Caenorhabditis elegans C06A6.2 – MADF domain-containing protein

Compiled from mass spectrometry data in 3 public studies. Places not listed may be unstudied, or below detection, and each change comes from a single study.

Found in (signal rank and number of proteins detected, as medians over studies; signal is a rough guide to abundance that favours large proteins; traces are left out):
- whole organism; no. 3500 of 5300 (1 study)

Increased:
- whole Caenorhabditis elegans worms | ufd-3 mutant vs wild type | 2.3x (n=3)
- whole adult Caenorhabditis elegans worms fed E. coli HT115 | tif-1A RNAi vs control RNAi at adult day 12 | 1.9x (n=5)

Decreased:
- whole adult Caenorhabditis elegans worms fed E. coli HT115 | ncl-1 RNAi vs control RNAi at adult day 6 | 1.5x (n=5)